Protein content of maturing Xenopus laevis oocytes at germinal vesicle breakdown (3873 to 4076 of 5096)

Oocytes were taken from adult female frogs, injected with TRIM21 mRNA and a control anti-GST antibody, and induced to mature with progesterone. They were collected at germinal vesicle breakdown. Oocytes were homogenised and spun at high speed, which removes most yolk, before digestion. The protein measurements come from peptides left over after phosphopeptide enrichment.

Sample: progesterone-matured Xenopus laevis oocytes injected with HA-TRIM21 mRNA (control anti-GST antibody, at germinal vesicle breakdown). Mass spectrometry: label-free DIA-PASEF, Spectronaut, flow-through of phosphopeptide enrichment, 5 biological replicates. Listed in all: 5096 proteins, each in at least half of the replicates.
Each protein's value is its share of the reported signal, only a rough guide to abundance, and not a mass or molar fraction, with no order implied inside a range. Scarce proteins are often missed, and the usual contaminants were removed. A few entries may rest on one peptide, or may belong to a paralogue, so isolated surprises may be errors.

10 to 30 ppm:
gene,protein id,protein name
abhd17b,Q6DCC5,Alpha/beta hydrolase domain-containing protein 17B
acp1.L,A0A1L8GBP9,Low molecular weight phosphotyrosine protein phosphatase
adad1,Q32NG0,Adenosine deaminase domain-containing protein 1
akt1,Q98TY9,RAC-alpha serine/threonine-protein kinase
alb-a,P08759,Albumin A
aldh3b2.L,A0A1L8H4P9,Aldehyde dehydrogenase
ap4s1.L,A0A974C8X1,AP complex subunit sigma
atg5,Q3MQ02,Autophagy protein 5
atp1b3,P21188,Sodium/potassium-transporting ATPase subunit beta-3
atp6v0c.S,A0A1L8EQQ0,V-type proton ATPase proteolipid subunit
atp6v1c1,Q5XH14,V-type proton ATPase subunit C 1
atpaf1.S,A0A1L8GFS6,ATP synthase mitochondrial F1 complex assembly factor 1 isoform X1
atxn2.L,A0A8J0UDL5,Ataxin 2 L homeolog isoform X2
birc6.S,A0A1L8G248,Baculoviral IAP repeat-containing protein 6 isoform X2
birc7-a,Q8JHV9,Baculoviral IAP repeat-containing protein 7-A
bloc1s1.S,Q640Z0,Biogenesis of lysosome-related organelles complex 1 subunit 1
brox.S,A0A1L8G180,BRO1 domain-containing protein BROX
casp3.2.L,A0A8J0UPK1,Caspase-3
ccnb2,P13351,G2/mitotic-specific cyclin-B2
cep44,A2RVA7,Centrosomal protein of 44 kDa
chd4.S,A0A1L8FDZ1,DNA helicase
cog5.L,A0A1L8GZ62,Conserved oligomeric Golgi complex subunit 5
coq8a.L,A0A974CVT2,"Atypical kinase COQ8A, mitochondrial"
cotl1.L,A0A974D5F5,ADF-H domain-containing protein
ctnnb1,P26233,Catenin beta-1
cyb5a.S,A0A1L8FSJ5,Cytochrome b5
cyb5r4.S,A0A1L8G3B8,Cytochrome b5 reductase 4
d7,P13007,Protein D7
ddx4.S,A0A8J0TWS9,RNA helicase
ddx59.L,A0A1L8GN66,RNA helicase
dph2.L,A0A1L8GM49,2-(3-amino-3-carboxypropyl)histidine synthase subunit 2
dpp8.S,A0A8J0UM03,dipeptidyl-peptidase 8 S homeolog isoform X1
dtd2.L,A0A974H8X7,D-aminoacyl-tRNA deacylase
e2f5.S,A0A1L8FTC0,Transcription factor E2F5
eefsec.S,A0A8J0V4Y7,"Eukaryotic elongation factor, selenocysteine-tRNA-specific S homeolog isoform X1"
eipr1.S,A0A1L8G5E3,EARP-interacting protein homolog
ell2.L,A0A1L8I1T9,RNA polymerase II elongation factor ELL2
elmo1.L,A0A974CMG2,ELMO domain-containing protein
emsy.S,A0A1L8HB53,BRCA2-interacting transcriptional repressor EMSY isoform X1
ercc4.L,A0A1L8EXK1,Excision repair cross-complementation group 4 L homeolog isoform X1
fam114a2.S,A0A1L8GR03,Protein FAM114A2 isoform X1
fcgbp.L,A0A8J0TDK0,IgGFc-binding protein
fig4.L,A0A1L8G9D7,Polyphosphoinositide phosphatase isoform X1
fn1,Q91740,Fibronectin
gak.S,A0A1L8HN76,Cyclin-G-associated kinase isoform X1
galnt2.L,A0A8J1KN09,Polypeptide N-acetylgalactosaminyltransferase
gnl1.L,A0A1L8F8M1,Guanine nucleotide-binding protein-like 1
gp37,Q9IB72,Zona pellucida sperm-binding protein 4
gtf2h1.L,A0A8J1MTJ7,General transcription factor IIH subunit 1 L homeolog isoform X1
guf1.L,A0A1L8HTV3,"Translation factor GUF1, mitochondrial isoform X1"
guk1.S,A0A8J1L0N7,guanylate kinase
hdac2.L,A0A1L8G8Y0,Histone deacetylase
hnrnpu.S,A0A8J1KRH8,Heterogeneous nuclear ribonucleoprotein U (Scaffold attachment factor A) S homeolog isoform X1
ift81.S,A0A1L8HQQ1,Intraflagellar transport protein 81 homolog isoform X1
inpp1.L,A0A1L8EXC0,Inositol polyphosphate-1-phosphatase L homeolog isoform X1
ints1.L,A0A1L8EXS4,Integrator complex subunit 1
ipo11.S,Q6NTP9,Importin 11 S homeolog
iqgap2.L,A0A1L8I203,Ras GTPase-activating-like protein IQGAP2 isoform X1
isca1.L,A0A1L8HYJ0,"Iron-sulfur cluster assembly 1 homolog, mitochondrial"
katnb1.S,A0A8J1MZ80,Katanin p80 WD40 repeat-containing subunit B1
kdsr.L,A0A8J0VMQ0,3-dehydrosphinganine reductase
kif2c.L,A0A1L8GM91,Kinesin-like protein
klhl34.S,A0A1L8H627,Kelch-like protein 34
lhpp,Q3B8E3,Phospholysine phosphohistidine inorganic pyrophosphate phosphatase
LOC100158449,B2GTY0,LOC100158449 protein
LOC108695923,A0A8J1L630,Guanylate-binding protein 1
LOC108699198,A0A1L8FAK5,non-specific serine/threonine protein kinase
LOC108704408,A0A8J0TWR5,Constitutive coactivator of PPAR-gamma-like protein 1 homolog
LOC108705353,A0A8J1MYY9,Protein polybromo-1-like
LOC108707564,A0A8J1MA42,Neurobeachin isoform X3
LOC108708921,A0A8J0UAS1,AT-rich interactive domain-containing protein 1A isoform X1
LOC108710055,A0A8J0UEI4,Uncharacterized protein LOC108710055
LOC108711672,A0A8J0ULB0,Protein transport protein Sec31A
LOC108711835,A0A1L8H4H9,Transmembrane protein 102
LOC108713990,A0A8J0V0Y6,HEAT repeat-containing protein 3 isoform X2
LOC108716567,A0A1L8G6V9,Glycine N-methyltransferase
LOC108718391,A0A1L8I2E9,Molybdopterin synthase sulfur carrier subunit
LOC108718411,A0A1L8I3A7,"NAD kinase 2, mitochondrial"
LOC398927,A0A1L8FBT1,Cathepsin S
lzic.L,A0A1L8FKU4,Protein LZIC
mark3.S,A0A1L8F044,non-specific serine/threonine protein kinase
mccc1.S,Q6GMB7,MGC81895 protein
MGC83206,A0A8J1MQ58,Uncharacterized protein LOC432265 isoform X1
mgst3.S,A0A974D223,Microsomal glutathione S-transferase 3
mnat1,P51951,CDK-activating kinase assembly factor MAT1
mrpl38.L,A0A8J0Q5Z8,Large ribosomal subunit protein mL38
msn.S,A0A1L8F270,Moesin
msto1.L,A0A1L8FDK3,Protein misato homolog 1
mta1.L,A0A1L8FB44,Metastasis-associated protein MTA1 isoform X5
mus81.L,A0A1L8GJY4,Crossover junction endonuclease MUS81
mvb12a,Q7ZYJ7,Multivesicular body subunit 12A
n4bp1,Q7ZXG4,NEDD4-binding protein 1
ncstn.S,A0A1L8F4M3,Nicastrin
ndufa10.S,A0A974BV40,"NADH dehydrogenase [ubiquinone] 1 alpha subcomplex subunit 10, mitochondrial"
ndufa6.L,A0A1L8GNK4,NADH dehydrogenase [ubiquinone] 1 alpha subcomplex subunit 6
nek3.S,A0A8J1MBD4,NIMA-related kinase 3 S homeolog isoform X1
nifk,Q7SYS2,MKI67 FHA domain-interacting nucleolar phosphoprotein-like
nle1,Q7ZXK9,Notchless protein homolog 1
nsun4,Q5M7E3,5-cytosine rRNA methyltransferase NSUN4
ntaq1,Q5PPU8,Protein N-terminal glutamine amidohydrolase
nudcd3.S,A0A974D8G5,CS domain-containing protein
nudt1.S,A0A1L8EQC1,Oxidized purine nucleoside triphosphate hydrolase
ogfr.S,A0A8J0TYA6,Opioid growth factor receptor-like protein 1
pabpn1-a,Q9DDY9,Polyadenylate-binding protein 2-A
paf1,A2BD83,RNA polymerase II-associated factor 1 homolog
pfkm.L,A0A1L8HIB5,ATP-dependent 6-phosphofructokinase
phactr1.L,A0A1L8FY03,Phosphatase and actin regulator
pik3c3,Q6AZN6,Phosphatidylinositol 3-kinase catalytic subunit type 3
plod3.L,Q7ZY90,procollagen-lysine 5-dioxygenase
polr2j.L,A0A974HW26,DNA-directed RNA polymerase RBP11-like dimerisation domain-containing protein
polr3c.S,A0A974C5P5,DNA-directed RNA polymerase III subunit RPC3
ppil4.S,A0A1L8G2B5,Peptidyl-prolyl cis-trans isomerase
ppm1a.L,A0A8J0TL20,Protein phosphatase 1A
ppp1r12a.S,A0A1L8GUG2,Protein phosphatase 1 regulatory subunit
prkag2.L,A0A8J0QFP0,"Protein kinase, AMP-activated, gamma 2 non-catalytic subunit L homeolog"
prmt9,A0JMU5,Protein arginine N-methyltransferase 9
prrc2a.S,A0A1L8F3M4,Protein PRRC2A isoform X2
ralb-b,Q6IP71,Ras-related protein ralB-B
ranbp3.L,A0A8J0U3K7,RAN binding protein 3 L homeolog isoform X1
rbm14.S,A0A974HL02,RRM domain-containing protein
rbm5-a,A0JMV4,RNA-binding protein 5-A
rbm8a-b,Q6PH90,RNA-binding protein 8A-B
rbp1.S,A0A1L8G542,Retinol-binding protein 1
reps1.L,A0A8J0V7T4,RalBP1-associated Eps domain-containing protein 1
rmc1.S,A0A1L8H8A2,Regulator of MON1-CCZ1 complex isoform X1
rpl7.L,Q3B8I3,Large ribosomal subunit protein uL30
safb.S,A0A1L8HNK7,Scaffold attachment factor B2
septin9.L,A0A1L8EUK6,Septin-9 isoform X1
sf3b1,O57683,Splicing factor 3B subunit 1
sh3bgrl2-a,Q7T0M3,SH3 domain-binding glutamic acid-rich-like protein 2-A
sh3glb1.L,A0A1L8GN13,Endophilin-B1
shoc2,Q8AVI4,Leucine-rich repeat protein SHOC-2
slc7a6os,A2BDB7,Probable RNA polymerase II nuclear localization protein SLC7A6OS
slirp.L,A0A1L8F9D4,"SRA stem-loop-interacting RNA-binding protein, mitochondrial"
smarcad1b,A0A2Z6G143,"SWI/SNF-related, matrix-associated actin-dependent regulator of chromatin, subfamily a, containing DEAD/H box 1, isoform b"
smc3,O93309,Structural maintenance of chromosomes protein 3
smcr8.L,A0A1L8EYN6,Guanine nucleotide exchange protein SMCR8
snupn.L,A0A8J0UQW7,Snurportin-1
spast,Q6AZT2,Spastin
spns1,Q5XGK0,Protein spinster homolog 1
stoml2.L,A0A8J0UQ91,Stomatin like 2 L homeolog isoform X1
tbc1d15.L,A0A1L8GYM9,TBC1 domain family member 15
tbrg4,Q6PA48,FAST kinase domain-containing protein 4
tcirg1.L,A0A1L8FKQ1,V-type proton ATPase subunit a
tigar,Q4V7R0,"Fructose-2,6-bisphosphatase TIGAR"
tlk1.S,A0A1L8EP73,Serine/threonine-protein kinase Tousled-like 1
tnik.S,A0A8J0VAB7,non-specific serine/threonine protein kinase
tonsl.L,A0A1L8G0I6,Tonsoku-like protein
tpmt.L,A0A8J0VHQ2,thiopurine S-methyltransferase
tsc22d1.L,A0A1L8HHL1,TSC22 domain family protein 1
tsg101.L,A0A8J1MW83,Tumor susceptibility 101 L homeolog isoform X1
ttk.L,A0A8J1KNX9,Dual specificity protein kinase TTK isoform X1
tyw5.L,A0A1L8EWW6,tRNA wybutosine-synthesizing protein 5 isoform X4
ube2s-c/ube2s-b,Q76EZ2,Ubiquitin-conjugating enzyme E2 S-C
ubqln1.S,A0A1L8HPE5,Ubiquilin-1
ubr3.L,A0A8J1LU64,E3 ubiquitin-protein ligase
upk1a.L,A0A1L8FPJ0,Uroplakin 1A L homeolog isoform X1
vps28.L,A0A1L8HBN1,Vacuolar protein sorting-associated protein 28 homolog
washc1,Q5U4A3,WASH complex subunit 1
wipf2.S,A0A1L8EKJ2,WAS/WASL-interacting protein family member 2 isoform X1
XB5729910.S,A0A1L8EM30,Uncharacterized protein XB5729910.S isoform X1
XB5818974.L,A0A1L8EWU7,Uncharacterized protein LOC734478 isoform X1
XB5850668.L,A0A1L8FNN9,Sulfotransferase
XB5900382.L,A0A1L8I396,non-specific serine/threonine protein kinase
XELAEV_18006871mg,A0A974I3W9,PDZ domain-containing protein
XELAEV_18010122mg,A0A974DTJ7,Carnosine N-methyltransferase
XELAEV_18011535mg,A0A974DL11,"ATP synthase-coupling factor 6, mitochondrial"
XELAEV_18012817mg,A0A974HYS5,RCC1 like
XELAEV_18013655mg,A0A974DQ30,Importin subunit alpha
XELAEV_18015436mg,A0A974DIK4,Nuclear pore complex protein Nup88
XELAEV_18015664mg,A0A974DKY6,UDP-glucose:glycoprotein glucosyltransferase 2
XELAEV_18017268mg,A0A974HSP7,F-box domain-containing protein
XELAEV_18018292mg,A0A974HTJ0,Gamma-tubulin complex component
XELAEV_18019739mg,A0A974HQ16,Malonyl-CoA:ACP transacylase (MAT) domain-containing protein
XELAEV_18022345mg,A0A974D264,Menin
XELAEV_18024919mg,P33148,EP-cadherin
XELAEV_18025685mg,A0A974HM24,Target of Myb protein 1
XELAEV_18025727mg,A0A974D2X2,Parvalbumin
XELAEV_18027923mg,A0A974HKH0,Sodium/potassium-transporting ATPase subunit beta
XELAEV_18028441mg,A0A974HKM1,Protein kinase domain-containing protein
XELAEV_18028459mg,A0A974CZH0,GPN-loop GTPase
XELAEV_18029722mg,A0A974HHX2,Serpin domain-containing protein
XELAEV_18030736mg,A0A974CMV2,HP domain-containing protein
XELAEV_18031144mg,A0A974CMU6,Kinesin motor domain-containing protein
XELAEV_18032016mg,A0A974CPH0,Acyl-protein thioesterase 1
XELAEV_18033524mg,A0A974CKY6,Thioredoxin-like protein
XELAEV_18033860mg,A0A974CK58,Calbindin
XELAEV_18034759mg,A0A974CFJ4,Ribonuclease P protein subunit p30
XELAEV_18035296mg,A0A974CFH7,Dolichyl-diphosphooligosaccharide--protein glycosyltransferase subunit STT3A
XELAEV_18038008mg,A0A974CD67,Caspase-9
XELAEV_18038368mg,A0A974C5P6,Surfeit locus protein 2
XELAEV_18039182mg,A0A974H7X4,Spliceosome RNA helicase DDX39B
XELAEV_18039705mg,A0A974C965,Tectonin beta-propeller repeat-containing protein 2
XELAEV_18041166mg,A0A974C1N3,Uncharacterized protein
XELAEV_18042927mg,A0A974C4R0,CN hydrolase domain-containing protein
XELAEV_18043262mg,A0A974H282,Prohibitin
XELAEV_18044020mg,A0A974H2W7,ERCC4 domain-containing protein
XELAEV_18044143mg,A0A974H332,Luc7-like protein 3
XELAEV_18047172mg,A0A974BUN5,Protein-serine/threonine kinase
XNop56,Q90W60,Nucleolar protein 56
zc3h10.L,A0A974DPG0,C3H1-type domain-containing protein
zfp36l2-A,Q7ZXW9,mRNA decay activator protein ZFP36L2-A
zfyve26.L,A0A8J0TLA9,Zinc finger FYVE domain-containing protein 26
zp3.L,A0A1L8H3Q4,Zona pellucida sperm-binding protein 3